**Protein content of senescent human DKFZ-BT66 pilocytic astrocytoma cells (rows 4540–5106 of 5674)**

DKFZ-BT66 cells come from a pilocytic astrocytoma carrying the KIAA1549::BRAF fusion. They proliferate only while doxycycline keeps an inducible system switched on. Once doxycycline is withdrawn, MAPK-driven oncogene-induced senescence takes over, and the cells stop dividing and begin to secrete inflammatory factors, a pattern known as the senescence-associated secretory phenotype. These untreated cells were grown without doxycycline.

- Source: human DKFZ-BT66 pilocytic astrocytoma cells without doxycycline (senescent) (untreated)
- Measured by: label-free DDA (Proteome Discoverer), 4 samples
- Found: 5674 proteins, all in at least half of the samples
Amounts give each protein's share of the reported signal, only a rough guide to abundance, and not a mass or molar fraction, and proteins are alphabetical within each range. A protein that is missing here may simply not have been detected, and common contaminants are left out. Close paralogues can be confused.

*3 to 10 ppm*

- ABLIM1
- ALDH3A1
- ARL15
- CCDC12
- CNOT10
- COL22A1
- COMMD1
- CSNK1G2
- CUX1
- CYP2U1
- DOHH
- GABARAPL2
- IRAK2
- LONP2
- MAP4K5
- MBLAC2
- NGDN
- NT5DC3
- PALS1
- PAXBP1
- PDZD8
- PNPLA2
- POLD2
- POLE4
- PPAN
- PRORP
- RBBP6
- SFXN2
- SLC1A4
- SLC9A7
- SPC25
- STING1
- TRMT5
- UBE2G1

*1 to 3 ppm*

- AADAT
- AAGAB
- AAR2
- ABCD1
- ABLIM3
- ADA
- AEBP1
- AFAP1L2
- AHR
- AK6
- ALDH1L1
- ALS2
- ANAPC1
- ANAPC4
- ANAPC5
- ANGEL2
- ANGPTL4
- ANK1
- ANKRD28
- ANKS1A
- AOX1
- AP3M2
- APOBEC3B
- ARAF
- ARHGEF6
- ARK2N
- ARMCX1
- ARRB1
- ARVCF
- ASL
- ATE1
- ATN1
- AURKA
- AVEN
- BAD
- BAG4
- BAHD1
- BCL2L12
- BCL7B
- BCOR
- BICRA
- BIRC6
- BLOC1S3
- BORCS6
- BRD2
- BRD8
- C1orf52
- CAAP1
- CACNB2
- CAMK1
- CAND2
- CASP6
- CCDC127
- CCDC80
- CCDC90B
- CCDC9B
- CCNH
- CCNL2
- CCNYL1
- CD58
- CDC123
- CDC27
- CDC42EP2
- CDC42SE2
- CDCA2
- CDK13
- CDK2AP1
- CDKN2AIPNL
- CEND1
- CENPE
- CEP97
- CHD2
- CHRAC1
- CHUK
- CIZ1
- CLASP2
- CLASRP
- CLIC6
- CLN3
- CNIH3
- CNNM4
- CNOT7
- COG4
- COIL
- COL15A1
- COMMD4
- COQ10B
- CPE
- CRBN
- CREBBP
- CRELD2
- CRYAB
- CRYBG1
- CTDP1
- CTDSPL2
- CUL7
- CYP27A1
- CYTH2
- DCAF6
- DDX55
- DDX60
- DGAT1
- DHRS1
- DIAPH2
- DIPK2A
- DNAJC17
- DOCK5
- DOK1
- DOP1B
- DPY19L1
- DUS3L
- DYNC1I1
- EAF1
- EED
- EGLN1
- EHHADH
- ELP5
- ENDOG
- ENTPD4
- ENTPD5
- EP400
- EPHB4
- EPPK1
- ERAL1
- ESS2
- EVA1A
- EXOC6
- EXOC6B
- EXOC8
- EYA3
- FAM118B
- FAM171A2
- FAM20A
- FARP2
- FBLN2
- FCGBP
- FGD6
- FST
- FYTTD1
- FZD6
- GALK2
- GALM
- GALNT1
- GATC
- GCAT
- GEMIN7
- GFRA1
- GGT7
- GMEB1
- GMIP
- GNA14
- GNG11
- GNL3L
- GNPTG
- GOLGA7
- GOLPH3L
- GPAT4
- GPR108
- GPRC5A
- GSTM4
- GTF2H2
- GXYLT1
- HEATR5A
- HEATR6
- HECTD4
- HIRIP3
- HMGN2
- HRH1
- IFI30
- IFI44
- IFIT2
- IFITM3
- IFRD2
- IGFBP4
- IL24
- IMPDH1
- INTS10
- INTS13
- INTS5
- INTS8
- INTS9
- IPO8
- IQGAP3
- IRF3
- IRF9
- KCNMA1
- KCTD5
- KIAA0319L
- KIAA1217
- KIF14
- KIF21A
- KIF22
- KIF2C
- KIFAP3
- KLC4
- KLHDC4
- KMT2A
- KMT2D
- KNTC1
- KTI12
- LARP1B
- LDLRAP1
- LHPP
- LIG4
- LIX1L
- LOXL1
- LPCAT4
- LPGAT1
- LPIN1
- LRCH1
- LRCH4
- LRRC15
- LRRC41
- LSG1
- LSM14B
- LYAR
- LZIC
- LZTS2
- MAD2L1
- MADD
- MAGED1
- MALSU1
- MANBA
- MAP3K1
- MAPT
- MCAT
- MCL1
- MEAF6
- MED10
- MED13L
- MED16
- MED25
- MED6
- METTL13
- METTL15
- MFSD6
- MGME1
- MIGA2
- MKRN2
- MNAT1
- MORC2
- MORF4L2
- MPHOSPH8
- MRPL30
- MRPL32
- MRPS24
- MRPS33
- MTHFS
- MTMR1
- MTMR6
- MTR
- MTSS2
- MX2
- NADK
- NARS2
- NCAPG2
- NCOA7
- NDE1
- NDUFAF1
- NDUFAF6
- NEGR1
- NFYC
- NHEJ1
- NHS
- NISCH
- NLE1
- NMT2
- NOC3L
- NOC4L
- NOL3
- NOL8
- NOP10
- NOTCH1
- NOVA1
- NPR2
- NR2C2AP
- NRF1
- NSL1
- NSMAF
- NSMCE1
- NSMCE4A
- NT5C
- NTRK2
- NUB1
- NUBPL
- NUDT16
- NUDT4
- NUP42
- OCLN
- ORC2
- OSBPL9
- OSGEPL1
- PARP10
- PATL1
- PCDHB2
- PCDHGA9
- PCDHGC3
- PCYOX1L
- PDE6D
- PDZD11
- PEX19
- PEX6
- PGPEP1
- PHAX
- PI4KB
- PIAS1
- PIH1D1
- PIK3C3
- PIK3R1
- PIR
- PKD2
- PLAT
- PLEKHA5
- PLEKHO1
- PLS1
- PLXNA1
- PMF1
- POC5
- POLR1D
- POLR1G
- POLR2I
- POLR2M
- POLR3A
- POLR3C
- POM121
- POTEKP
- PPIP5K2
- PPP1R11
- PPP3CB
- PPT2
- PREPL
- PREX1
- PRIM1
- PRKCH
- PRKD1
- PRMT3
- PRSS23
- PSD3
- PSEN1
- PTGR2
- PTPN14
- PTPN3
- PTRH1
- PUM3
- PYCARD
- PYGO2
- QRSL1
- QTRT2
- R3HDM2
- RAB33B
- RAB3D
- RAB6B
- RABEPK
- RABGEF1
- RANBP6
- RASA2
- RB1
- RBFA
- RBM23
- RBM28
- RBM47
- RBM6
- RBM7
- RBMXL1
- RBPMS2
- RDH10
- RECQL5
- REEP3
- REFSEQ:XP_001252647 ((Bos taurus) similar to endopin 2B)
- RETREG3
- RGPD4
- RIOX2
- RMC1
- RNASEH2C
- RNF113A
- RNF126
- ROBO1
- ROCK1
- RPF2
- RPIA
- RPL26L1
- RPP38
- RPS6KA5
- RREB1
- RRP8
- RSBN1L
- RTF2
- RXRB
- SDAD1
- SDC3
- SEC11C
- SEC22A
- SELENOO
- SENP1
- SEPTIN5
- SEPTIN6
- SERPINB2
- SHCBP1
- SHTN1
- SLC25A46
- SLC26A6
- SLC27A3
- SLC35F6
- SLC37A4
- SLC39A11
- SLC4A1AP
- SLU7
- SMAD4
- SMARCA1
- SMG1
- SMG9
- SP3
- SPOUT1
- SPRYD7
- SQLE
- SRCAP
- STAG1
- STIM2
- STK11IP
- STX2
- SYNE1
- SYTL2
- TACC2
- TAF5
- TAF9B
- TAPT1
- TARBP2
- TBC1D10A
- TBC1D4
- TBCC
- TBP
- TCAF1
- TDP1
- TDRKH
- TFB2M
- TFPI
- TIMM17A
- TIMM17B
- TIMM21
- TIMMDC1
- TK2
- TLE1
- TLE5
- TMPPE
- TNFRSF10C
- TNIK
- TNS2
- TOE1
- TPST1
- TPST2
- TRABD
- TRAF2
- TRAF6
- TRAFD1
- TRAPPC12
- TRAPPC13
- TRIM24
- TRIM4
- TRIP4
- TRMT11
- TSC22D1
- TSHZ3
- TSPAN9
- TSSC4
- TTC13
- TTC4
- TTN
- TTYH3
- TUBGCP4
- TUT1
- TUT7
- TWIST1
- UBE2B
- UBE2E1
- UBE2Z
- UBL4A
- UBR7
- UGCG
- UNC93B1
- UNG
- URI1
- USE1
- USP13
- USP16
- USP34
- USP47
- UST
- UTP25
- UTP3
- VEPH1
- VMA22
- VMP1
- VPS13A
- VPS13C
- VPS26B
- VPS26C
- VPS36
- VPS41
- VPS52
- VWA1
- WDR46
- WDR54
- WDR7
- XXYLT1
- YEATS4
- YJU2B
- YRDC
- YTHDC2
- YTHDF1
- YY1
- ZBTB10
- ZBTB20
- ZC3H7A
- ZC3H7B
- ZCCHC17
- ZDHHC13
- ZEB2
- ZFAND1
- ZFAND6
- ZFC3H1
- ZFP91
- ZFYVE1
- ZMIZ1
- ZMYM2
- ZNF143
- ZNF148
- ZNF185
- ZNF316
- ZNF532
- ZNF608
- ZNF622
- ZNF768
- ZNG1C